Title: Protein content of splenic natural killer cells from mice fed a standard fat diet (rows 1–290 of 4649)

Natural killer (NK) cells were isolated from the spleens of mice kept on a standard fat diet. These mice were the reference group in a study of how high-fat diets made with different fats, such as butter or palm oil, alter anti-tumour immunity in obesity. NK cells are innate lymphocytes that kill tumour and virus-infected cells by releasing cytotoxic granules containing perforin and granzymes.

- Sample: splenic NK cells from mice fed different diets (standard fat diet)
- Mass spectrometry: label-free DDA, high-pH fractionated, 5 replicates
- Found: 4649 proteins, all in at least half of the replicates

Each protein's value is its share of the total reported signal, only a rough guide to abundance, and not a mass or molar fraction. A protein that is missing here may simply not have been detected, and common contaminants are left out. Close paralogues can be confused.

1. Actb – Actin, cytoplasmic 1 [P60710]: 8.6%
2. H2bc4/H2bc9 – Histone H2B type 1-C/E/G [Q6ZWY9]: 7.2%
3. H3c2/H3c1 – Histone H3.2 [P84228]: 5.9%
4. H1-3 – Histone H1.3 [P43277]: 4.1%
5. H4c1 – Histone H4 [P62806]: 4.1%
6. Hist1h2af/Hist1h2ap/Hist1h2ao/… – Histone H2A type 1-F [Q8CGP5]: 2.1%
7. Eef1a1 – Elongation factor 1-alpha 1 [P10126]: 2%
8. Myh9 – Myosin-9 [Q8VDD5]: 1.4%
9. Vim – Vimentin [P20152]: 1.1%
10. Rps27a/Uba52/Ubb/… – Ubiquitin-ribosomal protein eS31 fusion protein [P62983]: 0.96%
11. Lcp1 – Plastin-2 [Q61233]: 0.95%
12. H1-5 – Histone H1.5 [P43276]: 0.93%
13. Hsp90ab1 – Heat shock protein HSP 90-beta [P11499]: 0.92%
14. Hspa8 – Heat shock cognate 71 kDa protein [P63017]: 0.91%
15. Gapdh – Glyceraldehyde-3-phosphate dehydrogenase [P16858]: 0.77%
16. Eno1 – Alpha-enolase [P17182]: 0.73%
17. H1-2 – Histone H1.2 [P15864]: 0.71%
18. Anxa2 – Annexin A2 [P07356]: 0.7%
19. H1-4 – Histone H1.4 [P43274]: 0.69%
20. Anxa6 – Annexin A6 [P14824]: 0.61%
21. Pfn1 – Profilin-1 [P62962]: 0.6%
22. Cfl1 – Cofilin-1 [P18760]: 0.6%
23. Hspa5 – Endoplasmic reticulum chaperone BiP [P20029]: 0.54%
24. Hmgb2 – High mobility group protein B2 [P30681]: 0.53%
25. Msn – Moesin [P26041]: 0.51%
26. Hnrnpa2b1 – Heterogeneous nuclear ribonucleoproteins A2/B1 [O88569]: 0.5%
27. Coro1a – Coronin-1A [O89053]: 0.49%
28. Eef2 – Elongation factor 2 [P58252]: 0.49%
29. Gzma – Granzyme A [P11032]: 0.49%
30. Lmnb1 – Lamin-B1 [P14733]: 0.44%
31. Tkt – Transketolase [P40142]: 0.43%
32. Pkm – Pyruvate kinase PKM [P52480]: 0.42%
33. Hmgb1 – High mobility group protein B1 [P63158]: 0.41%
34. Pdia3 – Protein disulfide-isomerase A3 [P27773]: 0.39%
35. Cap1 – Adenylyl cyclase-associated protein 1 [P40124]: 0.39%
36. Macroh2a1 – Core histone macro-H2A.1 [Q9QZQ8]: 0.38%
37. Ncl – Nucleolin [P09405]: 0.37%
38. Tln1 – Talin-1 [P26039]: 0.37%
39. Ldha – L-lactate dehydrogenase A chain [P06151]: 0.37%
40. Hnrnpa3 – Heterogeneous nuclear ribonucleoprotein A3 [Q8BG05]: 0.36%
41. Gzmb – Granzyme B(G,H) [P04187]: 0.35%
42. Tuba1b – Tubulin alpha-1B chain [P05213]: 0.34%
43. Slc25a5 – ADP/ATP translocase 2 [P51881]: 0.33%
44. Mdh1 – Malate dehydrogenase, cytoplasmic [P14152]: 0.32%
45. Arhgdia – Rho GDP-dissociation inhibitor 1 [Q99PT1]: 0.31%
46. Atp5f1b – ATP synthase F(1) complex catalytic subunit beta, mitochondrial [P56480]: 0.31%
47. Tpm3 – Tropomyosin alpha-3 chain [P21107]: 0.31%
48. Hsp90b1 – Endoplasmin [P08113]: 0.29%
49. Aldoa – Fructose-bisphosphate aldolase A [P05064]: 0.28%
50. Ywhaz – 14-3-3 protein zeta/delta [P63101]: 0.27%
51. Calr – Calreticulin [P14211]: 0.26%
52. H1-1 – Histone H1.1 [P43275]: 0.26%
53. Lgals1 – Galectin-1 [P16045]: 0.26%
54. Atp5f1a – ATP synthase F(1) complex subunit alpha, mitochondrial [Q03265]: 0.25%
55. Ppia – Peptidyl-prolyl cis-trans isomerase A [P17742]: 0.25%
56. Hnrnpu – Heterogeneous nuclear ribonucleoprotein U [Q8VEK3]: 0.25%
57. Wdr1 – WD repeat-containing protein 1 [O88342]: 0.25%
58. Rplp2 – Large ribosomal subunit protein P2 [P99027]: 0.25%
59. Arhgdib – Rho GDP-dissociation inhibitor 2 [Q61599]: 0.24%
60. Tubb4b – Tubulin beta-4B chain [P68372]: 0.24%
61. Lta4h – Leukotriene A-4 hydrolase [P24527]: 0.23%
62. Ran – GTP-binding nuclear protein Ran [P62827]: 0.23%
63. Pgk1 – Phosphoglycerate kinase 1 [P09411]: 0.22%
64. Flna – Filamin-A [Q8BTM8]: 0.22%
65. Gimap4 – GTPase IMAP family member 4 [Q99JY3]: 0.21%
66. Hsp90aa1 – Heat shock protein HSP 90-alpha [P07901]: 0.21%
67. Hnrnpk – Heterogeneous nuclear ribonucleoprotein K [P61979]: 0.21%
68. Tpi1 – Triosephosphate isomerase [P17751]: 0.2%
69. Rps4x – Small ribosomal subunit protein eS4 [P62702]: 0.2%
70. Iqgap1 – Ras GTPase-activating-like protein IQGAP1 [Q9JKF1]: 0.2%
71. Arpc2 – Actin-related protein 2/3 complex subunit 2 [Q9CVB6]: 0.19%
72. Uba1 – Ubiquitin-like modifier-activating enzyme 1 [Q02053]: 0.19%
73. Hspd1 – 60 kDa heat shock protein, mitochondrial [P63038]: 0.19%
74. Ptprc – Receptor-type tyrosine-protein phosphatase C [P06800]: 0.19%
75. Lasp1 – LIM and SH3 domain protein 1 [Q61792]: 0.18%
76. Cotl1 – Coactosin-like protein [Q9CQI6]: 0.17%
77. Sub1 – Activated RNA polymerase II transcriptional coactivator p15 [P11031]: 0.17%
78. Eif4a1 – Eukaryotic initiation factor 4A-I [P60843]: 0.17%
79. Mdh2 – Malate dehydrogenase, mitochondrial [P08249]: 0.17%
80. Hcls1 – Hematopoietic lineage cell-specific protein [P49710]: 0.16%
81. Anp32a – Acidic leucine-rich nuclear phosphoprotein 32 family member A [O35381]: 0.16%
82. Nme1 – Nucleoside diphosphate kinase A [P15532]: 0.16%
83. Arpc1b – Actin-related protein 2/3 complex subunit 1B [Q9WV32]: 0.16%
84. Myl6 – Myosin light polypeptide 6 [Q60605]: 0.15%
85. Npm1 – Nucleophosmin [Q61937]: 0.15%
86. Rps3a – Small ribosomal subunit protein eS1 [P97351]: 0.15%
87. Ddx5 – Probable ATP-dependent RNA helicase DDX5 [Q61656]: 0.15%
88. Prdx1 – Peroxiredoxin-1 [P35700]: 0.14%
89. Rpl6 – Large ribosomal subunit protein eL6 [P47911]: 0.14%
90. Actn4 – Alpha-actinin-4 [P57780]: 0.13%
91. Plec – Plectin [Q9QXS1]: 0.13%
92. P4hb – Protein disulfide-isomerase [P09103]: 0.13%
93. Rac2 – Ras-related C3 botulinum toxin substrate 2 [Q05144]: 0.13%
94. Gvin1 – Interferon-induced very large GTPase 1 [Q80SU7]: 0.13%
95. Clic1 – Chloride intracellular channel protein 1 [Q9Z1Q5]: 0.13%
96. Hnrnpl – Heterogeneous nuclear ribonucleoprotein L [Q8R081]: 0.13%
97. Calm3/Calm2/Calm1/… – Calmodulin-3 [P0DP28]: 0.12%
98. Cltc – Clathrin heavy chain 1 [Q68FD5]: 0.12%
99. Cct8 – T-complex protein 1 subunit theta [P42932]: 0.12%
100. Hnrnpc – Heterogeneous nuclear ribonucleoproteins C1/C2 [Q9Z204]: 0.12%
101. Sfpq – Splicing factor, proline- and glutamine-rich [Q8VIJ6]: 0.12%
102. Ppib – Peptidyl-prolyl cis-trans isomerase B [P24369]: 0.12%
103. Glud1 – Glutamate dehydrogenase 1, mitochondrial [P26443]: 0.11%
104. Rack1 – Small ribosomal subunit protein RACK1 [P68040]: 0.11%
105. Ahcy – Adenosylhomocysteinase [P50247]: 0.11%
106. Aco2 – Aconitate hydratase, mitochondrial [Q99KI0]: 0.11%
107. Rps8 – Small ribosomal subunit protein eS8 [P62242]: 0.11%
108. Rps3 – Small ribosomal subunit protein uS3 [P62908]: 0.11%
109. Rps14 – Small ribosomal subunit protein uS11 [P62264]: 0.11%
110. Rpl3 – Large ribosomal subunit protein uL3 [P27659]: 0.1%
111. Hnrnpm – Heterogeneous nuclear ribonucleoprotein M [Q9D0E1]: 0.1%
112. Ezr – Ezrin [P26040]: 0.1%
113. Actr2 – Actin-related protein 2 [P61161]: 0.1%
114. Eef1g – Elongation factor 1-gamma [Q9D8N0]: 0.1%
115. Rps25 – Small ribosomal subunit protein eS25 [P62852]: 0.1%
116. Samhd1 – Deoxynucleoside triphosphate triphosphohydrolase SAMHD1 [Q60710]: 0.1%
117. Capzb – F-actin-capping protein subunit beta [P47757]: 0.099%
118. Capza1 – F-actin-capping protein subunit alpha-1 [P47753]: 0.099%
119. Akr1b1 – Aldo-keto reductase family 1 member B1 [P45376]: 0.098%
120. Hspa4 – Heat shock 70 kDa protein 4 [Q61316]: 0.097%
121. Tmpo – Lamina-associated polypeptide 2, isoforms beta/delta/epsilon/gamma [Q61029]: 0.097%
122. Vcp – Transitional endoplasmic reticulum ATPase [Q01853]: 0.096%
123. Pdia4 – Protein disulfide-isomerase A4 [P08003]: 0.095%
124. Pabpc1 – Polyadenylate-binding protein 1 [P29341]: 0.093%
125. Got2 – Aspartate aminotransferase, mitochondrial [P05202]: 0.093%
126. Hp1bp3 – Heterochromatin protein 1-binding protein 3 [Q3TEA8]: 0.092%
127. Esyt1 – Extended synaptotagmin-1 [Q3U7R1]: 0.091%
128. Dock2 – Dedicator of cytokinesis protein 2 [Q8C3J5]: 0.091%
129. Rpl7 – Large ribosomal subunit protein uL30 [P14148]: 0.091%
130. Rpl5 – Large ribosomal subunit protein uL18 [P47962]: 0.089%
131. Cct6a – T-complex protein 1 subunit zeta [P80317]: 0.089%
132. Rps2 – Small ribosomal subunit protein uS5 [P25444]: 0.089%
133. Rpl23a – Large ribosomal subunit protein uL23 [P62751]: 0.089%
134. Efhd2 – EF-hand domain-containing protein D2 [Q9D8Y0]: 0.089%
135. Lsp1 – Lymphocyte-specific protein 1 [P19973]: 0.088%
136. Stip1 – Stress-induced-phosphoprotein 1 [Q60864]: 0.087%
137. Nono – Non-POU domain-containing octamer-binding protein [Q99K48]: 0.087%
138. Ddx21 – Nucleolar RNA helicase 2 [Q9JIK5]: 0.086%
139. Rps7 – Small ribosomal subunit protein eS7 [P62082]: 0.086%
140. Hnrnpf – Heterogeneous nuclear ribonucleoprotein F [Q9Z2X1]: 0.086%
141. Ptma – Prothymosin alpha [P26350]: 0.085%
142. Cnn2 – Calponin-2 [Q08093]: 0.084%
143. Rpl8 – Large ribosomal subunit protein uL2 [P62918]: 0.082%
144. Hnrnpa1 – Heterogeneous nuclear ribonucleoprotein A1 [P49312]: 0.082%
145. Dync1h1 – Cytoplasmic dynein 1 heavy chain 1 [Q9JHU4]: 0.08%
146. Eef1d – Elongation factor 1-delta [P57776]: 0.08%
147. Itgb2 – Integrin beta-2 [P11835]: 0.08%
148. Rpl7a – Large ribosomal subunit protein eL8 [P12970]: 0.08%
149. Rps16 – Small ribosomal subunit protein uS9 [P14131]: 0.078%
150. Septin7 – Septin-7 [O55131]: 0.078%
151. Rap1b – Ras-related protein Rap-1b [Q99JI6]: 0.078%
152. Pdcd6ip – Programmed cell death 6-interacting protein [Q9WU78]: 0.078%
153. Pak2 – Serine/threonine-protein kinase PAK 2 [Q8CIN4]: 0.077%
154. Hnrnpa0 – Heterogeneous nuclear ribonucleoprotein A0 [Q9CX86]: 0.077%
155. Ywhae – 14-3-3 protein epsilon [P62259]: 0.077%
156. Hspa9 – Stress-70 protein, mitochondrial [P38647]: 0.077%
157. Ywhab – 14-3-3 protein beta/alpha [Q9CQV8]: 0.077%
158. Tpm4 – Tropomyosin alpha-4 chain [Q6IRU2]: 0.076%
159. Cct4 – T-complex protein 1 subunit delta [P80315]: 0.076%
160. Pcbp1 – Poly(rC)-binding protein 1 [P60335]: 0.076%
161. Hnrnpd – Heterogeneous nuclear ribonucleoprotein D0 [Q60668]: 0.075%
162. Lbr – Delta(14)-sterol reductase LBR [Q3U9G9]: 0.075%
163. Cbx3 – Chromobox protein homolog 3 [P23198]: 0.075%
164. Rps18 – Small ribosomal subunit protein uS13 [P62270]: 0.074%
165. Psme1 – Proteasome activator complex subunit 1 [P97371]: 0.074%
166. Gdi2 – Rab GDP dissociation inhibitor beta [Q61598]: 0.073%
167. Gpi – Glucose-6-phosphate isomerase [P06745]: 0.072%
168. Sf3b3 – Splicing factor 3B subunit 3 [Q921M3]: 0.072%
169. Ywhaq – 14-3-3 protein theta [P68254]: 0.072%
170. Rpn1 – Dolichyl-diphosphooligosaccharide--protein glycosyltransferase subunit 1 [Q91YQ5]: 0.071%
171. Rpl22 – Large ribosomal subunit protein eL22 [P67984]: 0.071%
172. H2az1/H2az2 – Histone H2A.Z [P0C0S6]: 0.071%
173. Cct2 – T-complex protein 1 subunit beta [P80314]: 0.07%
174. Rpl11 – Large ribosomal subunit protein uL5 [Q9CXW4]: 0.07%
175. Rplp0 – Large ribosomal subunit protein uL10 [P14869]: 0.07%
176. Psma7 – Proteasome subunit alpha type-7 [Q9Z2U0]: 0.069%
177. Taldo1 – Transaldolase [Q93092]: 0.069%
178. Rps11 – Small ribosomal subunit protein uS17 [P62281]: 0.069%
179. Rpl17 – Large ribosomal subunit protein uL22 [Q9CPR4]: 0.069%
180. Rps20 – Small ribosomal subunit protein uS10 [P60867]: 0.069%
181. Tcp1 – T-complex protein 1 subunit alpha [P11983]: 0.068%
182. Bin2 – Bridging integrator 2 [D3Z6Q9]: 0.068%
183. Anxa1 – Annexin A1 [P10107]: 0.068%
184. Elavl1 – ELAV-like protein 1 [P70372]: 0.067%
185. Ctsd – Cathepsin D [P18242]: 0.067%
186. Dpysl2 – Dihydropyrimidinase-related protein 2 [O08553]: 0.067%
187. Septin1 – Septin-1 [P42209]: 0.066%
188. Rps23 – Small ribosomal subunit protein uS12 [P62267]: 0.066%
189. Arpc5 – Actin-related protein 2/3 complex subunit 5 [Q9CPW4]: 0.066%
190. Rpl26 – Large ribosomal subunit protein uL24 [P61255]: 0.065%
191. Atp1a1 – Sodium/potassium-transporting ATPase subunit alpha-1 [Q8VDN2]: 0.065%
192. Srsf2 – Serine/arginine-rich splicing factor 2 [Q62093]: 0.065%
193. Vdac2 – Non-selective voltage-gated ion channel VDAC2 [Q60930]: 0.064%
194. Rab8a – Ras-related protein Rab-8A [P55258]: 0.064%
195. Cand1 – Cullin-associated NEDD8-dissociated protein 1 [Q6ZQ38]: 0.064%
196. Canx – Calnexin [P35564]: 0.063%
197. Septin11 – Septin-11 [Q8C1B7]: 0.063%
198. Trim28 – Transcription intermediary factor 1-beta [Q62318]: 0.063%
199. Srsf1 – Serine/arginine-rich splicing factor 1 [Q6PDM2]: 0.063%
200. Ddx39b – Spliceosome RNA helicase Ddx39b [Q9Z1N5]: 0.062%
201. Rpsa – Small ribosomal subunit protein uS2 [P14206]: 0.06%
202. Fasn – Fatty acid synthase [P19096]: 0.06%
203. Txn – Thioredoxin [P10639]: 0.06%
204. Septin9 – Septin-9 [Q80UG5]: 0.06%
205. Nherf1 – Na(+)/H(+) exchange regulatory cofactor NHE-RF1 [P70441]: 0.06%
206. Serbp1 – SERPINE1 mRNA-binding protein 1 [Q9CY58]: 0.06%
207. Sptan1 – Spectrin alpha chain, non-erythrocytic 1 [P16546]: 0.06%
208. Slc25a3 – Solute carrier family 25 member 3 [Q8VEM8]: 0.059%
209. Cyrib – CYFIP-related Rac1 interactor B [Q921M7]: 0.059%
210. Hnrnpul2 – Heterogeneous nuclear ribonucleoprotein U-like protein 2 [Q00PI9]: 0.059%
211. Rpl4 – Large ribosomal subunit protein uL4 [Q9D8E6]: 0.059%
212. Rpl27 – Large ribosomal subunit protein eL27 [P61358]: 0.058%
213. Cct3 – T-complex protein 1 subunit gamma [P80318]: 0.058%
214. Itgal – Integrin alpha-L [P24063]: 0.058%
215. Nme2 – Nucleoside diphosphate kinase B [Q01768]: 0.057%
216. Sptbn1 – Spectrin beta chain, non-erythrocytic 1 [Q62261]: 0.057%
217. Pa2g4 – Proliferation-associated protein 2G4 [P50580]: 0.057%
218. Pfkp – ATP-dependent 6-phosphofructokinase, platelet type [Q9WUA3]: 0.057%
219. Cct5 – T-complex protein 1 subunit epsilon [P80316]: 0.057%
220. Ybx1 – Y-box-binding protein 1 [P62960]: 0.056%
221. Ca2 – Carbonic anhydrase 2 [P00920]: 0.055%
222. Naca – Nascent polypeptide-associated complex subunit alpha [Q60817]: 0.055%
223. Psma6 – Proteasome subunit alpha type-6 [Q9QUM9]: 0.055%
224. Tagln2 – Transgelin-2 [Q9WVA4]: 0.055%
225. Eif3a – Eukaryotic translation initiation factor 3 subunit A [P23116]: 0.055%
226. Eif2s3x/Eif2s3y – Eukaryotic translation initiation factor 2 subunit 3, X-linked [Q9Z0N1]: 0.055%
227. Uqcrc2 – Cytochrome b-c1 complex subunit 2, mitochondrial [Q9DB77]: 0.054%
228. Fus – RNA-binding protein FUS [P56959]: 0.054%
229. Evl – Ena/VASP-like protein [P70429]: 0.054%
230. Tufm – Elongation factor Tu, mitochondrial [Q8BFR5]: 0.054%
231. Actr3 – Actin-related protein 3 [Q99JY9]: 0.054%
232. Park7 – Parkinson disease protein 7 homolog [Q99LX0]: 0.054%
233. Sumo2 – Small ubiquitin-related modifier 2 [P61957]: 0.054%
234. Set – Protein SET [Q9EQU5]: 0.054%
235. Cct7 – T-complex protein 1 subunit eta [P80313]: 0.054%
236. Vasp – Vasodilator-stimulated phosphoprotein [P70460]: 0.054%
237. Snd1 – Staphylococcal nuclease domain-containing protein 1 [Q78PY7]: 0.053%
238. Fbl – rRNA 2'-O-methyltransferase fibrillarin [P35550]: 0.053%
239. Arpc4 – Actin-related protein 2/3 complex subunit 4 [P59999]: 0.053%
240. Hadha – Trifunctional enzyme subunit alpha, mitochondrial [Q8BMS1]: 0.053%
241. Pgd – 6-phosphogluconate dehydrogenase, decarboxylating [Q9DCD0]: 0.053%
242. Prpf8 – Pre-mRNA-processing-splicing factor 8 [Q99PV0]: 0.052%
243. Gstp1 – Glutathione S-transferase P 1 [P19157]: 0.052%
244. Rab11b/Rab11a – Ras-related protein Rab-11B [P46638]: 0.052%
245. Hyou1 – Hypoxia up-regulated protein 1 [Q9JKR6]: 0.051%
246. Psma1 – Proteasome subunit alpha type-1 [Q9R1P4]: 0.051%
247. Dhx9 – ATP-dependent RNA helicase A [O70133]: 0.051%
248. Ppp2r1a – Serine/threonine-protein phosphatase 2A 65 kDa regulatory subunit A alpha isoform [Q76MZ3]: 0.051%
249. Gnai2 – Guanine nucleotide-binding protein G(i) subunit alpha-2 [P08752]: 0.051%
250. Sod1 – Superoxide dismutase [Cu-Zn] [P08228]: 0.05%
251. Rps6 – Small ribosomal subunit protein eS6 [P62754]: 0.05%
252. Capza2 – F-actin-capping protein subunit alpha-2 [P47754]: 0.049%
253. Sf3a1 – Splicing factor 3A subunit 1 [Q8K4Z5]: 0.049%
254. Dhx15 – ATP-dependent RNA helicase DHX15 [O35286]: 0.049%
255. Rpl10/Rpl10l – Large ribosomal subunit protein uL16 [Q6ZWV3]: 0.049%
256. Rhoa – Transforming protein RhoA [Q9QUI0]: 0.049%
257. Thy1 – Thy-1 membrane glycoprotein [P01831]: 0.048%
258. Eftud2 – 116 kDa U5 small nuclear ribonucleoprotein component [O08810]: 0.047%
259. Rbbp4 – Histone-binding protein RBBP4 [Q60972]: 0.047%
260. Hnrnpab – Heterogeneous nuclear ribonucleoprotein A/B [Q99020]: 0.047%
261. Pyhin1/Ifi214 – Pyrin and HIN domain-containing protein 1 [Q8BV49]: 0.047%
262. Il16 – Pro-interleukin-16 [O54824]: 0.046%
263. Snrnp200 – U5 small nuclear ribonucleoprotein 200 kDa helicase [Q6P4T2]: 0.046%
264. Pgm2 – Phosphopentomutase [Q7TSV4]: 0.046%
265. Rpl21 – Large ribosomal subunit protein eL21 [O09167]: 0.046%
266. Dbnl – Drebrin-like protein [Q62418]: 0.046%
267. Syncrip – Heterogeneous nuclear ribonucleoprotein Q [Q7TMK9]: 0.046%
268. Smc1a – Structural maintenance of chromosomes protein 1A [Q9CU62]: 0.046%
269. Psma5 – Proteasome subunit alpha type-5 [Q9Z2U1]: 0.045%
270. Rpl12 – Large ribosomal subunit protein uL11 [P35979]: 0.045%
271. Inpp5d – Phosphatidylinositol 3,4,5-trisphosphate 5-phosphatase 1 [Q9ES52]: 0.044%
272. Fermt3 – Fermitin family homolog 3 [Q8K1B8]: 0.044%
273. Sf3b1 – Splicing factor 3B subunit 1 [Q99NB9]: 0.044%
274. Ywhag – 14-3-3 protein gamma [P61982]: 0.044%
275. Eif4a3 – Eukaryotic initiation factor 4A-III [Q91VC3]: 0.044%
276. Cdc42 – Cell division control protein 42 homolog [P60766]: 0.044%
277. Lmna – Prelamin-A/C [P48678]: 0.044%
278. Sh3bgrl3 – SH3 domain-binding glutamic acid-rich-like protein 3 [Q91VW3]: 0.044%
279. Psma3 – Proteasome subunit alpha type-3 [O70435]: 0.043%
280. Fmnl1 – Formin-like protein 1 [Q9JL26]: 0.043%
281. Rps9 – Small ribosomal subunit protein uS4 [Q6ZWN5]: 0.043%
282. Hspe1 – 10 kDa heat shock protein, mitochondrial [Q64433]: 0.043%
283. Rbmxl1 – RNA binding motif protein, X-linked-like-1 [Q91VM5]: 0.043%
284. Ppp1r12a – Protein phosphatase 1 regulatory subunit 12A [Q9DBR7]: 0.043%
285. Rab7a – Ras-related protein Rab-7a [P51150]: 0.042%
286. Chd4 – Chromodomain-helicase-DNA-binding protein 4 [Q6PDQ2]: 0.042%
287. Rnh1 – Ribonuclease inhibitor [Q91VI7]: 0.042%
288. Rpl31 – Large ribosomal subunit protein eL31 [P62900]: 0.042%
289. Copa – Coatomer subunit alpha [Q8CIE6]: 0.042%
290. Tpr – Nucleoprotein TPR [F6ZDS4]: 0.042%

Core histones and linker histone H1 variants rank near the top, as expected for resting lymphocytes with a large nucleus relative to their cytoplasm. The cytotoxic granule proteases granzyme A and granzyme B are among the most abundant proteins, a hallmark of NK cells. Glycolytic enzymes such as GAPDH, alpha-enolase, pyruvate kinase and lactate dehydrogenase A also rank highly.